## Proteome of dark-adapted Euglena gracilis Z strain cells before light exposure [1-235 of 705]

Green Euglena gracilis Z strain cells were kept in darkness for months on a medium with ethanol as the carbon source, then sampled just before being moved into light. In the dark, Euglena's chloroplasts regress to undeveloped proplastids, and the cells live heterotrophically. Proteins were identified against a database of euglenid sequences, so many carry names from the related species Eutreptiella gymnastica.

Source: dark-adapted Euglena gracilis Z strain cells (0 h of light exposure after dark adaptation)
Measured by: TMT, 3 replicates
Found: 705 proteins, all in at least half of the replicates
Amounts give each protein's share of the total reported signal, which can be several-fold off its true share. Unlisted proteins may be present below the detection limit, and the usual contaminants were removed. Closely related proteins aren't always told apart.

gene or accession	protein id	protein	matched species	share (%)
MS-ICL	Q8LPA6	Malate synthase	Euglena gracilis	3
Q9AQV5	Q9AQV5	Tubulin beta chain	Euglena gracilis	2.6
PGKS	Q66PT2	Phosphoglycerate kinase	Euglena gracilis	2.2
gapC	Q43311	Glyceraldehyde-3-phosphate dehydrogenase	Euglena gracilis	2.1
eno02	Q9LEK7	Phosphopyruvate hydratase	Euglena gracilis	2
HSP60	Q39727	Chaperonin CPN60, mitochondrial	Euglena gracilis	1.9
Q6VEG6	Q6VEG6	Triosephosphate isomerase	Euglena gracilis	1.5
Q9AQX2	Q9AQX2	Tubulin alpha chain	Euglena gracilis	1.4
EGYM00163_38984	A0A6T2F6M8	Uncharacterized protein	Eutreptiella gymnastica	1.3
Q6WGI4	Q6WGI4	Heat shock protein 70	Euglena gracilis	1.3
PNO	Q94IN5	Pyruvate dehydrogenase [NADP(+)], mitochondrial	Euglena gracilis	1.2
Q6WGI5	Q6WGI5	Heat shock protein 90	Euglena gracilis	1.2
Q9FPM7	Q9FPM7	Porin-like protein	Euglena gracilis	1.1
EGYM00163_24422	A0A6T2BA98	ATP synthase subunit beta	Eutreptiella gymnastica	1.1
EGYM00163_25341	A0A6T2BBW3	Calmodulin	Eutreptiella gymnastica	1
Q9ZNY3	Q9ZNY3	Calreticulin	Euglena gracilis	0.95
P43264	P43264	Ubiquinol-cytochrome-c reductase complex core protein I, mitochondrial	Euglena gracilis	0.92
EGYM00163_20665	A0A6T1ZAV6	Phosphoglycerate mutase	Eutreptiella gymnastica	0.88
C1K9T9	C1K9T9	Elongation factor 1-alpha	Euglena gracilis	0.77
P43265	P43265	Ubiquinol-cytochrome-c reductase complex core protein 2, mitochondrial	Euglena gracilis	0.77
prx1	W8VZ53	Peroxiredoxin	Euglena gracilis	0.76
MCM	B7XBM0	Methylmalonyl-CoA mutase	Euglena gracilis	0.73
MATX	D7PVZ2	Methionine adenosyltransferase	Euglena gracilis	0.69
EF2	Q9M655	Elongation factor 2	Euglena gracilis	0.68
P00076	P00076	Cytochrome c	Euglena gracilis	0.66
EGYM00163_30844	A0A6T2CNU7	60S ribosomal protein L40	Eutreptiella gymnastica	0.64
EGYM00392_15482	A0A6U7X5P6	Uncharacterized protein	Eutreptiella gymnastica	0.62
alc	Q42729	Fructose-bisphosphate aldolase	Euglena gracilis	0.59
P20114	P20114	Cytochrome c1, heme protein	Euglena gracilis	0.59
EGYM00163_292	A0A6T1NXU7	Uncharacterized protein	Eutreptiella gymnastica	0.57
EGYM00163_42355	A0A6T2GVH2	14_3_3 domain-containing protein	Eutreptiella gymnastica	0.53
prx3	W8VTT0	Peroxiredoxin	Euglena gracilis	0.53
Q84T13	Q84T13	L-3-hydroxyacyl-CoA dehydrogenase subunit	Euglena gracilis	0.53
EGYM00163_29123	A0A6T2BUY8	Uncharacterized protein	Eutreptiella gymnastica	0.52
EGYM00163_36960	A0A6T2E3W9	Uncharacterized protein	Eutreptiella gymnastica	0.51
Adh	B8QU18	NAD-dependent alcohol dehydrogenase	Euglena gracilis	0.49
tufA	A0A0G3VS66	Elongation factor Tu, chloroplastic	Euglena gracilis	0.48
EGYM00163_36134	A0A6T2DZ02	GTP-binding nuclear protein	Eutreptiella gymnastica	0.43
A0A0S3IUP6	A0A0S3IUP6	Glyceraldehyde-3-phosphate dehydrogenase	Euglena gracilis	0.43
EGYM00392_7733	A0A6U7U0M0	Uncharacterized protein	Eutreptiella gymnastica	0.43
EGYM00163_35087	A0A6T2DL15	Uncharacterized protein	Eutreptiella gymnastica	0.42
EGYM00392_46367	A0A6U8KVF6	Uncharacterized protein	Eutreptiella gymnastica	0.42
pdh	Q6KCM1	Pyruvate dehydrogenase E1 component subunit alpha	Euglena gracilis	0.41
EGYM00163_2321	A0A6T1PUI8	Uncharacterized protein	Eutreptiella gymnastica	0.4
rpl12	A0A0G3VQS5	50S ribosomal protein L12, chloroplastic	Euglena gracilis	0.4
A0A1L3A3S0	A0A1L3A3S0	Coproporphyrinogen oxidase	Euglena gracilis	0.36
EGYM00392_14727	A0A6U7WUY6	TPR_REGION domain-containing protein	Eutreptiella gymnastica	0.36
lpd	Q6KCL9	Dihydrolipoyl dehydrogenase	Euglena gracilis	0.36
Q6KCM0	Q6KCM0	Dihydrolipoyllysine-residue acetyltransferase	Euglena gracilis	0.36
EGYM00392_23821	A0A6U8B0F7	KH type-2 domain-containing protein	Eutreptiella gymnastica	0.36
Q4VH13	Q4VH13	60S ribosomal protein L7a	Euglena gracilis	0.36
EGYM00163_18853	A0A6T2A0Z4	Acetohydroxy-acid reductoisomerase	Eutreptiella gymnastica	0.35
A0A0F7R2C4	A0A0F7R2C4	Putative 3-ketoacyl-CoA thiolase	Euglena gracilis	0.35
EGYM00163_31276	A0A6T2CX16	Peptidyl-prolyl cis-trans isomerase	Eutreptiella gymnastica	0.35
EGYM00392_47956	A0A6U8LKT0	Uncharacterized protein	Eutreptiella gymnastica	0.35
EGYM00392_14036	A0A6U7WDI8	Uncharacterized protein	Eutreptiella gymnastica	0.35
EGYM00163_32257	A0A6T2CN31	NAC-A/B domain-containing protein	Eutreptiella gymnastica	0.34
PGKP	Q66PT3	Phosphoglycerate kinase	Euglena gracilis	0.33
EGYM00163_45974	A0A6T2IUD4	Uncharacterized protein	Eutreptiella gymnastica	0.33
EGYM00392_5090	A0A6U7TN79	2Fe-2S ferredoxin-type domain-containing protein	Eutreptiella gymnastica	0.33
A0A0F7R290	A0A0F7R290	Putative 3-ketoacyl-CoA thiolase	Euglena gracilis	0.32
APR	A8D2L3	Adenosine 5'-phosphosulfate reductase	Euglena gracilis	0.31
PRK	Q24LT0	Phosphopentokinase	Euglena gracilis	0.31
gnd	B2NIV9	6-phosphogluconate dehydrogenase, decarboxylating	Euglena gracilis	0.31
EGYM00163_35682	A0A6T2DSF6	Uncharacterized protein	Eutreptiella gymnastica	0.31
S5R7Q0	S5R7Q0	Calcineurin B-like protein	Euglena gracilis	0.3
EGYM00392_39642	A0A6U8HVF2	Malate dehydrogenase	Eutreptiella gymnastica	0.3
atpB	P31476	ATP synthase subunit beta, chloroplastic	Euglena gracilis	0.3
EGYM00163_22163	A0A6T1ZN24	Serine hydroxymethyltransferase	Eutreptiella gymnastica	0.3
EGYM00163_22308	A0A6T2AQL5	Uncharacterized protein	Eutreptiella gymnastica	0.29
EGYM00392_5721	A0A6U7TS62	Uncharacterized protein	Eutreptiella gymnastica	0.29
EGYM00163_41854	A0A6T2GZH0	AAA domain-containing protein	Eutreptiella gymnastica	0.29
EGYM00163_7375	A0A6T1TTW3	Guanine nucleotide-binding protein subunit beta-like protein	Eutreptiella gymnastica	0.28
O65204	O65204	Actin	Euglena gracilis	0.28
Q4VG15	Q4VG15	Nop58p	Euglena gracilis	0.28
EGYM00392_16272	A0A6U7XVH6	Histone H2B	Eutreptiella gymnastica	0.27
EGYM00392_10254	A0A6U7UJT7	Histone H4	Eutreptiella gymnastica	0.27
EGYM00392_46458	A0A6U8KYW2	Uncharacterized protein	Eutreptiella gymnastica	0.27
EGYM00163_35128	A0A6T2DMH6	AAA domain-containing protein	Eutreptiella gymnastica	0.26
EGYM00392_30340	A0A6U8E8U8	Polyadenylate-binding protein	Eutreptiella gymnastica	0.26
EGYM00392_12999	A0A6U7VUW6	Uncharacterized protein	Eutreptiella gymnastica	0.26
PSBO	P46483	Oxygen-evolving enhancer protein 1, chloroplastic	Euglena gracilis	0.26
egldpl	A0A193PS79	Laminaridextrin phosphorylase-like protein	Euglena gracilis	0.26
Lhca5	A8HPC6	Chloroplast light-harvesting complex I protein	Euglena gracilis	0.26
OPRT-OMPDC	Q5H7T3	OMPdecase	Euglena gracilis	0.26
chlI	A0A0G3VQN4	Mg-protoporphyrin IX chelatase	Euglena gracilis	0.26
EGYM00163_25400	A0A6T2ADA0	Uncharacterized protein	Eutreptiella gymnastica	0.25
EGYM00163_26031	A0A6T2AI41	Uncharacterized protein	Eutreptiella gymnastica	0.25
2-ogdc	A0A2Z5WHY1	2-oxoglutarate decarboxylase	Euglena gracilis	0.25
EGYM00163_30793	A0A6T2C856	Uncharacterized protein	Eutreptiella gymnastica	0.25
EGYM00392_11798	A0A6U7VDC5	HATPase_c domain-containing protein	Eutreptiella gymnastica	0.24
EGYM00392_15434	A0A6U7X9E1	Uncharacterized protein	Eutreptiella gymnastica	0.24
EGYM00163_6741	A0A6T1SFT5	40S ribosomal protein S3a	Eutreptiella gymnastica	0.24
EGYM00163_50077	A0A6T2L2A9	S10_plectin domain-containing protein	Eutreptiella gymnastica	0.24
A0A1L3A3A3	A0A1L3A3A3	Glutamyl-tRNA synthetase	Euglena gracilis	0.24
EGYM00163_17503	A0A6T1YHR9	AAA domain-containing protein	Eutreptiella gymnastica	0.24
EGYM00163_33102	A0A6T2CZA1	DBC1 domain-containing protein	Eutreptiella gymnastica	0.23
EGYM00392_34525	A0A6U8FUY4	Phosphoserine transaminase	Eutreptiella gymnastica	0.23
CYP97F2	A0A1Y1C3J7	Carotene hydroxylase	Euglena gracilis	0.22
EGYM00163_25490	A0A6T2B4S2	H(+)-exporting diphosphatase	Eutreptiella gymnastica	0.22
EGYM00163_23255	A0A6T1ZXJ6	Uncharacterized protein	Eutreptiella gymnastica	0.22
A0A2I6SUQ9	A0A2I6SUQ9	Beta-1,3-glucan phosphorylase	Euglena gracilis	0.22
EGYM00163_1027	A0A6T1PAP5	Uncharacterized protein	Eutreptiella gymnastica	0.22
EGYM00163_23815	A0A6T2AAQ2	Uncharacterized protein	Eutreptiella gymnastica	0.21
EGYM00163_49060	A0A6T2KDE3	AAA domain-containing protein	Eutreptiella gymnastica	0.21
B5THA4	B5THA4	Calcium ion binding protein	Euglena gracilis	0.21
EGYM00163_540	A0A6T1Q8T5	3-isopropylmalate dehydrogenase	Eutreptiella gymnastica	0.21
EGYM00163_26951	A0A6T2B8A0	Mitogen-activated protein kinase	Eutreptiella gymnastica	0.2
A0A1L3A3G8	A0A1L3A3G8	Hydroxymethylbilane synthase	Euglena gracilis	0.2
A6YAZ6	A6YAZ6	Transketolase	Euglena gracilis	0.2
Q04732	Q04732	Calcium-binding acidic-repeat protein	Euglena gracilis	0.19
EGYM00392_38941	A0A6U8HL19	Uncharacterized protein	Eutreptiella gymnastica	0.19
B5THA3	B5THA3	Protein kinase A	Euglena gracilis	0.19
Nop1p	Q9ZSE3	Fibrillarin	Euglena gracilis	0.19
EGYM00163_21949	A0A6T2B193	Uncharacterized protein	Eutreptiella gymnastica	0.19
EGYM00392_4449	A0A6U7TKA5	Adenosylhomocysteinase	Eutreptiella gymnastica	0.19
prx4	W8VMP7	Peroxiredoxin	Euglena gracilis	0.19
EGYM00392_13777	A0A6U7W977	Uncharacterized protein	Eutreptiella gymnastica	0.19
A0A1L3A3U9	A0A1L3A3U9	Coproporphyrinogen oxidase	Euglena gracilis	0.19
Q39720	Q39720	Cytoskeletal protein	Euglena gracilis	0.18
EGYM00163_522	A0A6T1P104	Kinesin motor domain-containing protein	Eutreptiella gymnastica	0.18
EGYM00392_36929	A0A6U8GKW6	Uncharacterized protein	Eutreptiella gymnastica	0.18
EGYM00392_19373	A0A6U7Z137	Ribosomal_S7 domain-containing protein	Eutreptiella gymnastica	0.18
B5THA2	B5THA2	Calmodulin 2	Euglena gracilis	0.18
TIM	Q6VEG5	Triosephosphate isomerase	Euglena gracilis	0.18
EGYM00163_50276	A0A6T2L7Y1	Ribosomal_L18_c domain-containing protein	Eutreptiella gymnastica	0.18
EGYM00163_47111	A0A6T2JN93	Nascent polypeptide-associated complex subunit beta	Eutreptiella gymnastica	0.18
EGYM00163_21402	A0A6T2AXX8	Alba domain-containing protein	Eutreptiella gymnastica	0.18
EGYM00392_23419	A0A6U8AXV9	Uncharacterized protein	Eutreptiella gymnastica	0.18
EGYM00392_16259	A0A6U7XHB8	Pyruvate, phosphate dikinase	Eutreptiella gymnastica	0.18
EGYM00163_51508	A0A6T2LDF4	RuvB-like helicase	Eutreptiella gymnastica	0.17
EgFBPaseIII	A0A0U4MTX7	Fructose-bisphosphatase	Euglena gracilis	0.17
EGYM00163_49847	A0A6T2L266	AIR carboxylase	Eutreptiella gymnastica	0.17
EGYM00163_30360	A0A6T2C4C8	SER_THR_PHOSPHATASE domain-containing protein	Eutreptiella gymnastica	0.17
EPK2	Q9SXP9	cAMP-dependent protein kinase catalytic subunit	Euglena gracilis	0.17
EGYM00163_34868	A0A6T2DIG2	Uncharacterized protein	Eutreptiella gymnastica	0.17
A0A142D9X7	A0A142D9X7	Ornithine transcarbamylase	Euglena gracilis	0.17
EGYM00163_254	A0A6T1NUI2	Uncharacterized protein	Eutreptiella gymnastica	0.17
EGYM00163_37526	A0A6T2FCP2	Uncharacterized protein	Eutreptiella gymnastica	0.17
A0A1L3A3C6	A0A1L3A3C6	Glutamate-1-semialdehyde 2,1-aminomutase	Euglena gracilis	0.16
petA	Q8GZR2	Cytochrome f, chloroplastic	Euglena gracilis	0.16
TER	Q5EU90	Trans-2-enoyl-CoA reductase	Euglena gracilis	0.16
EGYM00163_40986	A0A6T2GQR9	Uncharacterized protein	Eutreptiella gymnastica	0.16
C0LMQ2	C0LMQ2	Calmodulin 5	Euglena gracilis	0.16
EGYM00163_50331	A0A6T2KWE2	Uncharacterized protein	Eutreptiella gymnastica	0.16
EGYM00163_1404	A0A6T1PH78	H(+)-transporting two-sector ATPase	Eutreptiella gymnastica	0.16
EGYM00163_16315	A0A6T1ZGG7	Proteasome subunit alpha type	Eutreptiella gymnastica	0.16
EGYM00392_47063	A0A6U8L5Z2	Succinate dehydrogenase [ubiquinone] flavoprotein subunit, mitochondrial	Eutreptiella gymnastica	0.16
EGYM00163_7214	A0A6T1TJD3	Ribosomal protein	Eutreptiella gymnastica	0.16
Lhca11	A8HPE8	Chloroplast light-harvesting complex I protein	Euglena gracilis	0.16
EGYM00163_2170	A0A6T1PST8	Uncharacterized protein	Eutreptiella gymnastica	0.16
EGYM00163_16749	A0A6T1YA79	S1 motif domain-containing protein	Eutreptiella gymnastica	0.16
EGYM00392_8086	A0A6U7U1Z3	(2R,3S)-2-methylisocitrate dehydratase	Eutreptiella gymnastica	0.15
EGYM00163_27978	A0A6T2BLY5	Uncharacterized protein	Eutreptiella gymnastica	0.15
S5RAK9	S5RAK9	SPRY domain-containing SOCS box protein	Euglena gracilis	0.15
EGYM00392_11966	A0A6U7VFR9	RuvB-like helicase	Eutreptiella gymnastica	0.15
EGYM00163_35591	A0A6T2DRX2	Uncharacterized protein	Eutreptiella gymnastica	0.15
EGYM00392_43876	A0A6U8JPY1	Uncharacterized protein	Eutreptiella gymnastica	0.15
Q9LL82	Q9LL82	Cbf5p	Euglena gracilis	0.15
Q0IKM1	Q0IKM1	Transketolase	Euglena gracilis	0.15
EGYM00392_99	A0A6U7T4J6	SOR_SNZ domain-containing protein	Eutreptiella gymnastica	0.15
EGYM00163_18198	A0A6T1YQ63	Coatomer subunit delta	Eutreptiella gymnastica	0.15
EGYM00392_1284	A0A6U7T9X9	Pyruvate kinase	Eutreptiella gymnastica	0.15
EGYM00392_38191	A0A6U8HBW9	Uncharacterized protein	Eutreptiella gymnastica	0.15
EGYM00163_25550	A0A6T2AMY6	Uncharacterized protein	Eutreptiella gymnastica	0.15
EGYM00163_22746	A0A6T2ATX7	Eukaryotic translation initiation factor 5A	Eutreptiella gymnastica	0.14
WSD2	A0A1E1GJD2	Diacylglycerol O-acyltransferase	Euglena gracilis	0.14
EGYM00163_26045	A0A6T2ASS4	Uncharacterized protein	Eutreptiella gymnastica	0.14
EGYM00163_35692	A0A6T2DT10	S4 RNA-binding domain-containing protein	Eutreptiella gymnastica	0.14
EGYM00392_5078	A0A6U7TNT2	Enoyl-CoA hydratase	Eutreptiella gymnastica	0.14
RBCS	P16881	Ribulose bisphosphate carboxylase small subunit, chloroplastic	Euglena gracilis	0.14
RPL10	Q39724	Large ribosomal subunit protein uL16	Euglena gracilis	0.14
EGYM00163_23927	A0A6T2BBL1	Prohibitin	Eutreptiella gymnastica	0.14
EGYM00163_16598	A0A6T1YVG5	Arf-GAP domain-containing protein	Eutreptiella gymnastica	0.14
EGYM00163_21470	A0A6T1ZPB1	Alba domain-containing protein	Eutreptiella gymnastica	0.14
EGYM00163_44649	A0A6T2HZ49	Uncharacterized protein	Eutreptiella gymnastica	0.14
EGYM00392_11060	A0A6U7UZB2	HP domain-containing protein	Eutreptiella gymnastica	0.14
EGYM00163_20225	A0A6T2AUS4	Uncharacterized protein	Eutreptiella gymnastica	0.14
LHCPII	Q39725	Light harvesting chlorophyll a /b binding protein of PSII	Euglena gracilis	0.14
Lhca9	A8HPE0	Chloroplast light-harvesting complex I protein	Euglena gracilis	0.14
EGYM00163_11766	A0A6T1X3M8	Sulfate adenylyltransferase	Eutreptiella gymnastica	0.13
EGYM00163_36562	A0A6T2EDG3	AAA domain-containing protein	Eutreptiella gymnastica	0.13
Q4VG17	Q4VG17	Ribonucloprotein	Euglena gracilis	0.13
EGYM00163_35590	A0A6T2E0H2	TFG domain-containing protein	Eutreptiella gymnastica	0.13
psbE	A0A0G3VQQ4	Cytochrome b559 subunit alpha	Euglena gracilis	0.13
A0A2R4IKX8	A0A2R4IKX8	Rheb2	Euglena gracilis	0.13
EGYM00163_29721	A0A6T2C3N0	Serine/threonine-protein phosphatase	Eutreptiella gymnastica	0.13
EGYM00392_27632	A0A6U8D039	Uncharacterized protein	Eutreptiella gymnastica	0.13
EGYM00392_47944	A0A6U8LI37	Uncharacterized protein	Eutreptiella gymnastica	0.13
EGYM00392_19302	A0A6U7Z3W2	Obg-like ATPase 1	Eutreptiella gymnastica	0.13
EGYM00163_36926	A0A6T2F9S7	Citrate synthase	Eutreptiella gymnastica	0.13
EGYM00163_29858	A0A6T2C0H1	Uncharacterized protein	Eutreptiella gymnastica	0.13
A0A1L3A2Y0	A0A1L3A2Y0	Glutamyl-tRNA synthetase	Euglena gracilis	0.13
EGYM00163_39035	A0A6T2F7R5	Glutamine amidotransferase type-2 domain-containing protein	Eutreptiella gymnastica	0.13
prx2	W8VVL3	Peroxiredoxin	Euglena gracilis	0.12
rnr	Q2PDF6	Adenosylcobalamin-dependent ribonucleoside-triphosphate reductase	Euglena gracilis	0.12
EGYM00163_46052	A0A6T2J0C2	Uncharacterized protein	Eutreptiella gymnastica	0.12
EGYM00163_48339	A0A6T2K939	PCI domain-containing protein	Eutreptiella gymnastica	0.12
EGYM00163_44717	A0A6T2I0L3	Non-specific serine/threonine protein kinase	Eutreptiella gymnastica	0.12
EGYM00392_41627	A0A6U8INV1	Peptidyl-prolyl cis-trans isomerase	Eutreptiella gymnastica	0.12
EGYM00392_48796	A0A6U8LTU6	Uncharacterized protein	Eutreptiella gymnastica	0.12
EGYM00163_34738	A0A6T2DIH9	Kinesin motor domain-containing protein	Eutreptiella gymnastica	0.12
EGYM00163_46166	A0A6T2J8J2	Pyruvate, phosphate dikinase	Eutreptiella gymnastica	0.12
EGYM00163_42647	A0A6T2H2D6	Uncharacterized protein	Eutreptiella gymnastica	0.12
EGYM00392_34676	A0A6U8FU46	Uncharacterized protein	Eutreptiella gymnastica	0.12
EGYM00392_5261	A0A6U7TNW0	Lysine--tRNA ligase	Eutreptiella gymnastica	0.12
SBP	A3QSS1	Fructose-bisphosphatase	Euglena gracilis	0.12
EGYM00392_45044	A0A6U8KE44	Uncharacterized protein	Eutreptiella gymnastica	0.12
EGYM00163_10678	A0A6T1VH20	Acetolactate synthase	Eutreptiella gymnastica	0.12
EGYM00392_31050	A0A6U8EIC1	Uncharacterized protein	Eutreptiella gymnastica	0.12
EGYM00163_44208	A0A6T2I0R9	Uncharacterized protein	Eutreptiella gymnastica	0.12
EGYM00392_12800	A0A6U7VS31	Uncharacterized protein	Eutreptiella gymnastica	0.11
EGYM00392_11873	A0A6U7VDY1	Uncharacterized protein	Eutreptiella gymnastica	0.11
EGYM00163_34229	A0A6T2DI53	Clathrin light chain	Eutreptiella gymnastica	0.11
EGYM00163_31327	A0A6T2CDY5	PCI domain-containing protein	Eutreptiella gymnastica	0.11
EGYM00163_34190	A0A6T2DUC5	Uncharacterized protein	Eutreptiella gymnastica	0.11
EGYM00163_45443	A0A6T2J011	Arginyl-tRNA synthetase	Eutreptiella gymnastica	0.11
EGYM00392_23092	A0A6U8AXX9	Uncharacterized protein	Eutreptiella gymnastica	0.11
EGYM00163_34193	A0A6T2DA53	26S proteasome regulatory subunit RPN11	Eutreptiella gymnastica	0.11
EGYM00163_23753	A0A6T2AXK9	Clathrin heavy chain	Eutreptiella gymnastica	0.11
Q27SQ2	Q27SQ2	Aldo/keto reductase	Euglena gracilis	0.11
eno29	Q9LEK6	Phosphopyruvate hydratase	Euglena gracilis	0.11
EGYM00392_23572	A0A6U8B4Q6	AAA domain-containing protein	Eutreptiella gymnastica	0.11
EGYM00163_2388	A0A6T1PZ77	Uncharacterized protein	Eutreptiella gymnastica	0.11
EGYM00163_49005	A0A6T2KSE5	Ubiquitinyl hydrolase 1	Eutreptiella gymnastica	0.11
EGYM00163_20378	A0A6T2A190	Isoleucyl-tRNA synthetase	Eutreptiella gymnastica	0.11
EGYM00163_25348	A0A6T2AIE8	Uncharacterized protein	Eutreptiella gymnastica	0.11
EGYM00392_1522	A0A6U7T4I6	S1-like domain-containing protein	Eutreptiella gymnastica	0.11
S5RUB3	S5RUB3	Centrin	Euglena gracilis	0.11
rpl14	P21511	Large ribosomal subunit protein uL14c	Euglena gracilis	0.1
A0A1L3A3J9	A0A1L3A3J9	Delta-aminolevulinic acid dehydratase	Euglena gracilis	0.1
DHOD	Q75XR0	Dihydroorotate dehydrogenase (quinone), mitochondrial	Euglena gracilis	0.1
EGYM00163_39597	A0A6T2FLF8	Uncharacterized protein	Eutreptiella gymnastica	0.1
EGYM00163_52655	A0A6T2M603	Nuclear cap-binding protein subunit 2	Eutreptiella gymnastica	0.1
EGYM00392_28114	A0A6U8D7V7	MPN domain-containing protein	Eutreptiella gymnastica	0.1

Malate synthase leads the list, together with glycolytic enzymes and the Euglena mitochondrial pyruvate:NADP+ oxidoreductase. This fits cells growing on ethanol through the glyoxylate cycle. Light-harvesting complex proteins are detected, but only at low levels.